Proteome of Saccharomyces cerevisiae wild-type and GID ligase mutant cells across a carbon-source switch (rows 1–288 of 3459)

Baker's yeast cells, both wild type and strains with a deletion or point mutation in the GID E3 ubiquitin ligase complex, were grown on glucose, shifted to ethanol, and then returned to glucose. The GID ligase marks gluconeogenic enzymes for proteasomal degradation when cells switch back from gluconeogenic to glycolytic growth. Whole-cell lysates were measured by data-independent acquisition mass spectrometry, and the values here are pooled over all strains and conditions.

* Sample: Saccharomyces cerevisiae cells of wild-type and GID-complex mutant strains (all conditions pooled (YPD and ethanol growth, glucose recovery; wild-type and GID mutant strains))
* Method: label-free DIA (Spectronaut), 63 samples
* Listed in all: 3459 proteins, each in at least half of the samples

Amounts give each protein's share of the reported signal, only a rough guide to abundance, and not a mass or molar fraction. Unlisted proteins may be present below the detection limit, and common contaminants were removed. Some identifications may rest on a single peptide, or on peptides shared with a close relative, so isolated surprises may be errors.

| rank | gene | accession | protein | abundance (ppm) |
| --- | --- | --- | --- | --- |
| 1 | TDH3 | P00359 | Glyceraldehyde-3-phosphate dehydrogenase 3 | 29000 |
| 2 | TEF1 | P02994 | Elongation factor 1-alpha | 18000 |
| 3 | HSP26 | P15992 | Heat shock protein 26 | 15000 |
| 4 | ADH1 | P00330 | Alcohol dehydrogenase 1 | 15000 |
| 5 | PDC1 | P06169 | Pyruvate decarboxylase isozyme 1 | 14000 |
| 6 | PGK1 | P00560 | Phosphoglycerate kinase | 13000 |
| 7 | SSA2 | P10592 | Heat shock protein SSA2 | 12000 |
| 8 | POR1 | P04840 | Non-selective voltage-gated ion channel 1 | 11000 |
| 9 | ENO1 | P00924 | Enolase 1 | 11000 |
| 10 | CDC19 | P00549 | Pyruvate kinase 1 | 9600 |
| 11 | ENO2 | P00925 | Enolase 2 | 8100 |
| 12 | ATP1 | P07251 | ATP synthase subunit alpha, mitochondrial | 7400 |
| 13 | TDH1 | P00360 | Glyceraldehyde-3-phosphate dehydrogenase 1 | 7200 |
| 14 | TPI1 | P00942 | Triosephosphate isomerase | 6900 |
| 15 | GPM1 | P00950 | Phosphoglycerate mutase 1 | 6700 |
| 16 | RPS27A/RPS27B | P35997 | Small ribosomal subunit protein eS27A | 6200 |
| 17 | SSB1 | P11484 | Ribosome-associated molecular chaperone SSB1 | 6000 |
| 18 | FBA1 | P14540 | Fructose-bisphosphate aldolase | 5800 |
| 19 | RPS1B | P23248 | Small ribosomal subunit protein eS1B | 5500 |
| 20 | RPL40A/RPL40B | P0CH08 | Ubiquitin-ribosomal protein eL40A fusion protein | 5500 |
| 21 | RPS24A/RPS24B | P0CX31 | Small ribosomal subunit protein eS24A | 5300 |
| 22 | RPL26B | P53221 | Large ribosomal subunit protein uL24B | 5200 |
| 23 | EFT1 | P32324 | Elongation factor 2 | 5200 |
| 24 | PMA1 | P05030 | Plasma membrane ATPase 1 | 5200 |
| 25 | ACT1 | P60010 | Actin | 5100 |
| 26 | TSA1 | P34760 | Peroxiredoxin TSA1 | 4900 |
| 27 | RPL7A | P05737 | Large ribosomal subunit protein uL30A | 4800 |
| 28 | SOD1 | P00445 | Superoxide dismutase [Cu-Zn] | 4700 |
| 29 | RPS28B/RPS28A | P0C0X0 | Small ribosomal subunit protein eS28B | 4600 |
| 30 | RPS19A/RPS19B | P07280 | Small ribosomal subunit protein eS19A | 4600 |
| 31 | RPL8B | P29453 | Large ribosomal subunit protein eL8B | 4600 |
| 32 | PET9 | P18239 | ADP,ATP carrier protein 2 | 4500 |
| 33 | RPL2A/RPL2B | P0CX45 | Large ribosomal subunit protein uL2A | 4500 |
| 34 | ICL1 | P28240 | Isocitrate lyase | 4500 |
| 35 | HSP82 | P02829 | ATP-dependent molecular chaperone HSP82 | 4400 |
| 36 | RPS4A/RPS4B | P0CX35 | Small ribosomal subunit protein eS4A | 4400 |
| 37 | ATP2 | P00830 | ATP synthase subunit beta, mitochondrial | 4400 |
| 38 | RPS18A/RPS18B | P0CX55 | Small ribosomal subunit protein uS13A | 4300 |
| 39 | PCK1 | P10963 | Phosphoenolpyruvate carboxykinase (ATP) | 4200 |
| 40 | RPP0 | P05317 | Large ribosomal subunit protein uL10 | 4200 |
| 41 | RPS9A | O13516 | Small ribosomal subunit protein uS4A | 4200 |
| 42 | RPS14B | P39516 | Small ribosomal subunit protein uS11B | 4100 |
| 43 | RPL4A | P10664 | Large ribosomal subunit protein uL4A | 4100 |
| 44 | RPS22A/RPS22B | P0C0W1 | Small ribosomal subunit protein uS8A | 4100 |
| 45 | ALD6 | P54115 | Magnesium-activated aldehyde dehydrogenase, cytosolic | 4000 |
| 46 | HSP12 | P22943 | 12 kDa heat shock protein | 4000 |
| 47 | RPL19A/RPL19B | P0CX82 | Large ribosomal subunit protein eL19A | 4000 |
| 48 | EFB1 | P32471 | Elongation factor 1-beta | 3900 |
| 49 | RPL35A/RPL35B | P0CX84 | Large ribosomal subunit protein uL29A | 3900 |
| 50 | ILV5 | P06168 | Ketol-acid reductoisomerase, mitochondrial | 3800 |
| 51 | RPS2 | P25443 | Small ribosomal subunit protein uS5 | 3800 |
| 52 | CPR1 | P14832 | Peptidyl-prolyl cis-trans isomerase | 3700 |
| 53 | RPS11A/RPS11B | P0CX47 | Small ribosomal subunit protein uS17A | 3700 |
| 54 | CIT1 | P00890 | Citrate synthase, mitochondrial | 3700 |
| 55 | RPL36B | O14455 | Large ribosomal subunit protein eL36B | 3600 |
| 56 | RPL32 | P38061 | Large ribosomal subunit protein eL32 | 3600 |
| 57 | RPS6A/RPS6B | P0CX37 | Small ribosomal subunit protein eS6A | 3600 |
| 58 | EIS1 | Q05050 | Eisosome protein 1 | 3500 |
| 59 | RPL16B | P26785 | Large ribosomal subunit protein uL13B | 3500 |
| 60 | TIF1 | P10081 | ATP-dependent RNA helicase eIF4A | 3500 |
| 61 | RPL18A/RPL18B | P0CX49 | Large ribosomal subunit protein eL18A | 3400 |
| 62 | PIR1 | Q03178 | Cell wall mannoprotein PIR1 | 3400 |
| 63 | RPL15A | P05748 | Large ribosomal subunit protein eL15A | 3300 |
| 64 | RPL17A | P05740 | Large ribosomal subunit protein uL22A | 3300 |
| 65 | RPS17A/RPS17B | P02407 | Small ribosomal subunit protein eS17A | 3300 |
| 66 | RPL5 | P26321 | Large ribosomal subunit protein uL18 | 3300 |
| 67 | MDH1 | P17505 | Malate dehydrogenase, mitochondrial | 3300 |
| 68 | RPL1A/RPL1B | P0CX43 | Large ribosomal subunit protein uL1A | 3300 |
| 69 | RPS16A/RPS16B | P0CX51 | Small ribosomal subunit protein uS9A | 3300 |
| 70 | RPL33A | P05744 | Large ribosomal subunit protein eL33A | 3300 |
| 71 | RPP2B | P02400 | Large ribosomal subunit protein P2B | 3200 |
| 72 | RPL12A/RPL12B | P0CX53 | Large ribosomal subunit protein uL11A | 3200 |
| 73 | RPS12 | P48589 | Small ribosomal subunit protein eS12 | 3200 |
| 74 | RPS3 | P05750 | Small ribosomal subunit protein uS3 | 3100 |
| 75 | RPL10 | P41805 | Large ribosomal subunit protein uL16 | 3100 |
| 76 | ALD4 | P46367 | Potassium-activated aldehyde dehydrogenase, mitochondrial | 3000 |
| 77 | RPL38 | P49167 | Large ribosomal subunit protein eL38 | 3000 |
| 78 | RPS5 | P26783 | Small ribosomal subunit protein uS7 | 3000 |
| 79 | HTA1/HTA2 | P04911 | Histone H2A.1 | 2900 |
| 80 | RPL3 | P14126 | Large ribosomal subunit protein uL3 | 2900 |
| 81 | RPL27A/RPL27B | P0C2H6 | Large ribosomal subunit protein eL27A | 2900 |
| 82 | YEF3 | P16521 | Elongation factor 3A | 2900 |
| 83 | HTB2 | P02294 | Histone H2B.2 | 2800 |
| 84 | RPL26A | P05743 | Large ribosomal subunit protein uL24A | 2800 |
| 85 | BMH1 | P29311 | Protein BMH1 | 2800 |
| 86 | RPL20A/RPL20B | P0CX23 | Large ribosomal subunit protein eL20A | 2800 |
| 87 | SAH1 | P39954 | Adenosylhomocysteinase | 2800 |
| 88 | RPS26A | P39938 | Small ribosomal subunit protein eS26A | 2700 |
| 89 | HXK2 | P04807 | Hexokinase-2 | 2700 |
| 90 | RPL34B/RPL34A | P40525 | Large ribosomal subunit protein eL34B | 2600 |
| 91 | RPL11A/RPL11B | P0C0W9 | Large ribosomal subunit protein uL5A | 2600 |
| 92 | PGI1 | P12709 | Glucose-6-phosphate isomerase | 2600 |
| 93 | ASC1 | P38011 | Small ribosomal subunit protein RACK1 | 2600 |
| 94 | RPL13B | P40212 | Large ribosomal subunit protein eL13B | 2500 |
| 95 | PIF1 | P07271 | ATP-dependent DNA helicase PIF1 | 2500 |
| 96 | RPS25B/RPS25A | P0C0T4 | Small ribosomal subunit protein eS25B | 2500 |
| 97 | RPS20 | P38701 | Small ribosomal subunit protein uS10 | 2500 |
| 98 | SSC1 | P0CS90 | Import motor subunit, mitochondrial | 2400 |
| 99 | RPP2A | P05319 | Large ribosomal subunit protein P2A | 2400 |
| 100 | RPL28 | P02406 | Large ribosomal subunit protein uL15 | 2400 |
| 101 | RPL14A | P36105 | Large ribosomal subunit protein eL14A | 2400 |
| 102 | HSP60 | P19882 | Heat shock protein 60, mitochondrial | 2300 |
| 103 | IDH1 | P28834 | Isocitrate dehydrogenase [NAD] subunit 1, mitochondrial | 2300 |
| 104 | NBA1 | Q08229 | Protein NBA1 | 2300 |
| 105 | MLS1 | P30952 | Malate synthase 1 | 2300 |
| 106 | RPP1A | P05318 | Large ribosomal subunit protein P1A | 2300 |
| 107 | RPS15 | Q01855 | Small ribosomal subunit protein uS19 | 2300 |
| 108 | ZEO1 | Q08245 | Protein ZEO1 | 2300 |
| 109 | FPR1 | P20081 | FK506-binding protein 1 | 2200 |
| 110 | IPP1 | P00817 | Inorganic pyrophosphatase | 2200 |
| 111 | RPL21B | Q12672 | Large ribosomal subunit protein eL21B | 2200 |
| 112 | MRH1 | Q12117 | Protein MRH1 | 2200 |
| 113 | RPS23A/RPS23B | P0CX29 | Small ribosomal subunit protein uS12A | 2200 |
| 114 | RPS0A | P32905 | Small ribosomal subunit protein uS2A | 2200 |
| 115 | TMA19 | P35691 | Translationally-controlled tumor protein homolog | 2200 |
| 116 | RPL6B | P05739 | Large ribosomal subunit protein eL6B | 2100 |
| 117 | RPL4B | P49626 | Large ribosomal subunit protein uL4B | 2100 |
| 118 | RPS13 | P05756 | Small ribosomal subunit protein uS15 | 2100 |
| 119 | ADH2 | P00331 | Alcohol dehydrogenase 2 | 2100 |
| 120 | SSE1 | P32589 | Heat shock protein homolog SSE1 | 2100 |
| 121 | COR1 | P07256 | Cytochrome b-c1 complex subunit 1, mitochondrial | 2100 |
| 122 | TRX2 | P22803 | Thioredoxin-2 | 2100 |
| 123 | RPS21A | P0C0V8 | Small ribosomal subunit protein eS21A | 2100 |
| 124 | HHF1 | P02309 | Histone H4 | 2100 |
| 125 | ADK1 | P07170 | Adenylate kinase | 2100 |
| 126 | TY1B-ER1 | Q03612 | Transposon Ty1-ER1 Gag-Pol polyprotein | 2000 |
| 127 | TEF4 | P36008 | Elongation factor 1-gamma 2 | 2000 |
| 128 | SSA1 | P10591 | Heat shock protein SSA1 | 2000 |
| 129 | RPS7B | P48164 | Small ribosomal subunit protein eS7B | 2000 |
| 130 | CPR3 | P25719 | Peptidyl-prolyl cis-trans isomerase C, mitochondrial | 2000 |
| 131 | HSP104 | P31539 | Heat shock protein 104 | 1900 |
| 132 | TDH2 | P00358 | Glyceraldehyde-3-phosphate dehydrogenase 2 | 1900 |
| 133 | RPS7A | P26786 | Small ribosomal subunit protein eS7A | 1900 |
| 134 | ACH1 | P32316 | Acetyl-CoA hydrolase | 1900 |
| 135 | RPS10A | Q08745 | Small ribosomal subunit protein eS10A | 1900 |
| 136 | GLK1 | P17709 | Glucokinase-1 | 1900 |
| 137 | RPL31B | P0C2H9 | Large ribosomal subunit protein eL31B | 1900 |
| 138 | RPL37B | P51402 | Large ribosomal subunit protein eL37B | 1900 |
| 139 | STM1 | P39015 | Suppressor protein STM1 | 1900 |
| 140 | HSC82 | P15108 | ATP-dependent molecular chaperone HSC82 | 1900 |
| 141 | HYP2 | P23301 | Eukaryotic translation initiation factor 5A-1 | 1800 |
| 142 | TSL1 | P38427 | Trehalose synthase complex regulatory subunit TSL1 | 1800 |
| 143 | RPL24A | P04449 | Large ribosomal subunit protein eL24A | 1800 |
| 144 | PIL1 | P53252 | Sphingolipid long chain base-responsive protein PIL1 | 1800 |
| 145 | RPS8A/RPS8B | P0CX39 | Small ribosomal subunit protein eS8A | 1700 |
| 146 | PSA1 | P41940 | Mannose-1-phosphate guanyltransferase | 1700 |
| 147 | MCM3 | P24279 | DNA replication licensing factor MCM3 | 1700 |
| 148 | QCR2 | P07257 | Cytochrome b-c1 complex subunit 2, mitochondrial | 1700 |
| 149 | RPL6A | Q02326 | Large ribosomal subunit protein eL6A | 1700 |
| 150 | RPL24B | P24000 | Large ribosomal subunit protein eL24B | 1600 |
| 151 | RPL23A/RPL23B | P0CX41 | Large ribosomal subunit protein uL14A | 1600 |
| 152 | SHM2 | P37291 | Serine hydroxymethyltransferase, cytosolic | 1600 |
| 153 | PDC5 | P16467 | Pyruvate decarboxylase isozyme 2 | 1500 |
| 154 | MBF1 | O14467 | Multiprotein-bridging factor 1 | 1500 |
| 155 | TKL1 | P23254 | Transketolase 1 | 1500 |
| 156 | RTN1 | Q04947 | Reticulon-like protein 1 | 1500 |
| 157 | PBI2 | P0CT04 | Protease B inhibitor 2 | 1500 |
| 158 | MET6 | P05694 | 5-methyltetrahydropteroyltriglutamate--homocysteine methyltransferase | 1500 |
| 159 | RPL9A | P05738 | Large ribosomal subunit protein uL6A | 1500 |
| 160 | DPS1 | P04802 | Aspartate--tRNA ligase, cytoplasmic | 1500 |
| 161 | PAB1 | P04147 | Polyadenylate-binding protein, cytoplasmic and nuclear | 1400 |
| 162 | ACS1 | Q01574 | Acetyl-coenzyme A synthetase 1 | 1400 |
| 163 | RPS29A | P41057 | Small ribosomal subunit protein uS14A | 1400 |
| 164 | COF1 | Q03048 | Cofilin | 1400 |
| 165 | GSP1/GSP2 | P32835 | GTP-binding nuclear protein GSP1/CNR1 | 1400 |
| 166 | ACO1 | P19414 | Aconitate hydratase, mitochondrial | 1400 |
| 167 | OLA1 | P38219 | Obg-like ATPase 1 | 1300 |
| 168 | LPD1 | P09624 | Dihydrolipoyl dehydrogenase, mitochondrial | 1300 |
| 169 | LSP1 | Q12230 | Sphingolipid long chain base-responsive protein LSP1 | 1300 |
| 170 | SSD1 | P24276 | Protein SSD1 | 1300 |
| 171 | PEP4 | P07267 | Saccharopepsin | 1300 |
| 172 | HSP10 | P38910 | 10 kDa heat shock protein, mitochondrial | 1300 |
| 173 | OM45 | P16547 | Mitochondrial outer membrane protein OM45 | 1300 |
| 174 | GPP1 | P41277 | Glycerol-1-phosphate phosphohydrolase 1 | 1300 |
| 175 | IDP3 | P53982 | Isocitrate dehydrogenase [NADP] | 1200 |
| 176 | RPL30 | P14120 | Large ribosomal subunit protein eL30 | 1200 |
| 177 | SSZ1 | P38788 | Ribosome-associated complex subunit SSZ1 | 1200 |
| 178 | BGL2 | P15703 | Glucan 1,3-beta-glucosidase | 1200 |
| 179 | ARF1 | P11076 | ADP-ribosylation factor 1 | 1200 |
| 180 | ATP3 | P38077 | ATP synthase subunit gamma, mitochondrial | 1200 |
| 181 | HHT1 | P61830 | Histone H3 | 1200 |
| 182 | FUM1 | P08417 | Fumarate hydratase, mitochondrial | 1200 |
| 183 | FAS1 | P07149 | Fatty acid synthase subunit beta | 1200 |
| 184 | HTZ1 | Q12692 | Histone H2A.Z | 1200 |
| 185 | GLT1 | Q12680 | Glutamate synthase [NADH] | 1100 |
| 186 | CHO2 | P05374 | Phosphatidylethanolamine N-methyltransferase | 1100 |
| 187 | RPS30A/RPS30B | P0CX33 | Small ribosomal subunit protein eS30A | 1100 |
| 188 | YNK1 | P36010 | Nucleoside diphosphate kinase | 1100 |
| 189 | RRP5 | Q05022 | rRNA biogenesis protein RRP5 | 1100 |
| 190 | GND1 | P38720 | 6-phosphogluconate dehydrogenase, decarboxylating 1 | 1100 |
| 191 | ATP4 | P05626 | ATP synthase subunit 4, mitochondrial | 1100 |
| 192 | URA1 | P28272 | Dihydroorotate dehydrogenase (fumarate) | 1100 |
| 193 | ATP17 | Q06405 | ATP synthase subunit f, mitochondrial | 1100 |
| 194 | PRX1 | P34227 | Peroxiredoxin PRX1, mitochondrial | 1100 |
| 195 | MIR1 | P23641 | Mitochondrial phosphate carrier protein | 1100 |
| 196 | AHP1 | P38013 | Peroxiredoxin AHP1 | 1100 |
| 197 | MMF1 | P40185 | Protein MMF1, mitochondrial | 1100 |
| 198 | JEN1 | P36035 | Carboxylic acid transporter protein homolog | 1100 |
| 199 | YGP1 | P38616 | Protein YGP1 | 1100 |
| 200 | FAS2 | P19097 | Fatty acid synthase subunit alpha | 1100 |
| 201 | VMA1 | P17255 | V-type proton ATPase catalytic subunit A | 1100 |
| 202 | MSH2 | P25847 | DNA mismatch repair protein MSH2 | 1100 |
| 203 | CDC48 | P25694 | Cell division control protein 48 | 1000 |
| 204 | PFK1 | P16861 | ATP-dependent 6-phosphofructokinase subunit alpha | 1000 |
| 205 | RPS1A | P33442 | Small ribosomal subunit protein eS1A | 1000 |
| 206 | SBP1 | P10080 | Single-stranded nucleic acid-binding protein | 1000 |
| 207 | RNR2 | P09938 | Ribonucleoside-diphosphate reductase small chain 1 | 1000 |
| 208 | VMA4 | P22203 | V-type proton ATPase subunit E | 1000 |
| 209 | ADO1 | P47143 | Adenosine kinase | 1000 |
| 210 | PGM2 | P37012 | Phosphoglucomutase 2 | 970 |
| 211 | ERG20 | P08524 | Farnesyl pyrophosphate synthase | 970 |
| 212 | PYC1 | P11154 | Pyruvate carboxylase 1 | 970 |
| 213 | SAM1 | P10659 | S-adenosylmethionine synthase 1 | 950 |
| 214 | EGD2 | P38879 | Nascent polypeptide-associated complex subunit alpha | 940 |
| 215 | TAF2 | P23255 | Transcription initiation factor TFIID subunit 2 | 940 |
| 216 | RPL37A | P49166 | Large ribosomal subunit protein eL37A | 920 |
| 217 | VTI1 | Q04338 | t-SNARE VTI1 | 920 |
| 218 | IDH2 | P28241 | Isocitrate dehydrogenase [NAD] subunit 2, mitochondrial | 920 |
| 219 | RPL14B | P38754 | Large ribosomal subunit protein eL14B | 890 |
| 220 | ECM33 | P38248 | Cell wall protein ECM33 | 890 |
| 221 | SAR1 | P20606 | Small COPII coat GTPase SAR1 | 880 |
| 222 | GPD1 | Q00055 | Glycerol-3-phosphate dehydrogenase [NAD(+)] 1 | 880 |
| 223 | MPT5 | P39016 | Suppressor protein MPT5 | 870 |
| 224 | TAL1 | P15019 | Transaldolase | 860 |
| 225 | PDI1 | P17967 | Protein disulfide-isomerase | 860 |
| 226 | PRI2 | P20457 | DNA primase large subunit | 860 |
| 227 | RPL31A | P0C2H8 | Large ribosomal subunit protein eL31A | 850 |
| 228 | HXK1 | P04806 | Hexokinase-1 | 840 |
| 229 | YHB1 | P39676 | Flavohemoprotein | 840 |
| 230 | LEU4 | P06208 | 2-isopropylmalate synthase | 840 |
| 231 | ATP5 | P09457 | ATP synthase subunit 5, mitochondrial | 840 |
| 232 | TSA2 | Q04120 | Peroxiredoxin TSA2 | 830 |
| 233 | DUN1 | P39009 | DNA damage response protein kinase DUN1 | 810 |
| 234 | YNR034W-A | Q3E841 | Uncharacterized protein YNR034W-A | 810 |
| 235 | RPS0B | P46654 | Small ribosomal subunit protein uS2B | 810 |
| 236 | TPM1 | P17536 | Tropomyosin-1 | 810 |
| 237 | RPL43A/RPL43B | P0CX25 | Large ribosomal subunit protein eL43A | 800 |
| 238 | ACS2 | P52910 | Acetyl-coenzyme A synthetase 2 | 800 |
| 239 | APE3 | P37302 | Aminopeptidase Y | 800 |
| 240 | ADH3 | P07246 | Alcohol dehydrogenase 3, mitochondrial | 790 |
| 241 | KAR2 | P16474 | Endoplasmic reticulum chaperone BiP | 790 |
| 242 | MGM1 | P32266 | Dynamin-like GTPase MGM1, mitochondrial | 790 |
| 243 | GAS1 | P22146 | 1,3-beta-glucanosyltransferase GAS1 | 790 |
| 244 | NTF2 | P33331 | Nuclear transport factor 2 | 780 |
| 245 | OYE2 | Q03558 | NADPH dehydrogenase 2 | 780 |
| 246 | COX6 | P00427 | Cytochrome c oxidase subunit 6, mitochondrial | 780 |
| 247 | RPP1B | P10622 | Large ribosomal subunit protein P1B | 770 |
| 248 | SLA1 | P32790 | Actin cytoskeleton-regulatory complex protein SLA1 | 760 |
| 249 | PFY1 | P07274 | Profilin | 760 |
| 250 | KGD1 | P20967 | 2-oxoglutarate dehydrogenase, mitochondrial | 760 |
| 251 | CTF8 | P38877 | Chromosome transmission fidelity protein 8 | 760 |
| 252 | GUS1 | P46655 | Glutamate--tRNA ligase, cytoplasmic | 760 |
| 253 | SDH1 | Q00711 | Succinate dehydrogenase [ubiquinone] flavoprotein subunit, mitochondrial | 750 |
| 254 | TMA7 | Q3E764 | Translation machinery-associated protein 7 | 750 |
| 255 | GIP3 | Q03016 | GLC7-interacting protein 3 | 740 |
| 256 | ATP7 | P30902 | ATP synthase subunit d, mitochondrial | 740 |
| 257 | CYS3 | P31373 | Cystathionine gamma-lyase | 730 |
| 258 | ERV14 | P53173 | ER-derived vesicles protein ERV14 | 730 |
| 259 | HOM6 | P31116 | Homoserine dehydrogenase | 720 |
| 260 | RPL17B | P46990 | Large ribosomal subunit protein uL22B | 720 |
| 261 | UBA1 | P22515 | Ubiquitin-activating enzyme E1 1 | 720 |
| 262 | NCE102 | Q12207 | Non-classical export protein 2 | 720 |
| 263 | URA2 | P07259 | Multifunctional protein URA2 | 720 |
| 264 | ATP20 | Q12233 | ATP synthase subunit g, mitochondrial | 710 |
| 265 | GRS1 | P38088 | Glycine--tRNA ligase 1, mitochondrial | 710 |
| 266 | DPM1 | P14020 | Dolichol-phosphate mannosyltransferase | 710 |
| 267 | ARC1 | P46672 | tRNA-aminoacylation cofactor ARC1 | 710 |
| 268 | IDP1 | P21954 | Isocitrate dehydrogenase [NADP], mitochondrial | 710 |
| 269 | RPL25 | P04456 | Large ribosomal subunit protein uL23 | 700 |
| 270 | COX8 | P04039 | Cytochrome c oxidase subunit 8, mitochondrial | 700 |
| 271 | RPS31 | P05759 | Ubiquitin-ribosomal protein eS31 fusion protein | 700 |
| 272 | YDR341C | Q05506 | Arginine--tRNA ligase, cytoplasmic | 690 |
| 273 | INH1 | P01097 | F(1)-ATPase inhibitor IF(1), mitochondrial | 690 |
| 274 | RNR4 | P49723 | Ribonucleoside-diphosphate reductase small chain 2 | 690 |
| 275 | CYS4 | P32582 | Cystathionine beta-synthase | 690 |
| 276 | SEC53 | P07283 | Phosphomannomutase | 680 |
| 277 | LAT1 | P12695 | Dihydrolipoyllysine-residue acetyltransferase component of pyruvate dehydrogenase complex, mitochondrial | 680 |
| 278 | UGP1 | P32861 | UTP--glucose-1-phosphate uridylyltransferase | 670 |
| 279 | RPL7B | Q12213 | Large ribosomal subunit protein uL30B | 660 |
| 280 | HOM2 | P13663 | Aspartate-semialdehyde dehydrogenase | 660 |
| 281 | TPS1 | Q00764 | Alpha,alpha-trehalose-phosphate synthase [UDP-forming] 56 kDa subunit | 660 |
| 282 | RPL42A/RPL42B | P0CX27 | Large ribosomal subunit protein eL42A | 660 |
| 283 | SES1 | P07284 | Serine--tRNA ligase, cytoplasmic | 650 |
| 284 | PDA1 | P16387 | Pyruvate dehydrogenase E1 component subunit alpha, mitochondrial | 650 |
| 285 | VMA2 | P16140 | V-type proton ATPase subunit B | 650 |
| 286 | RIM1 | P32445 | Single-stranded DNA-binding protein RIM1, mitochondrial | 640 |
| 287 | MCR1 | P36060 | NADH-cytochrome b5 reductase 2 | 640 |
| 288 | GUA1 | P38625 | GMP synthase [glutamine-hydrolyzing] | 640 |

Glycolytic enzymes such as glyceraldehyde-3-phosphate dehydrogenase, enolase and pyruvate decarboxylase lead the list, with translation elongation factors and many ribosomal proteins close behind. Gluconeogenic and glyoxylate-cycle enzymes, among them phosphoenolpyruvate carboxykinase (PCK1) and isocitrate lyase (ICL1), also rank high, as do the stress proteins HSP26 and HSP12, which fits the inclusion of ethanol-grown cells. Because all strains and conditions are pooled, these levels are an average over glucose-grown and ethanol-grown states.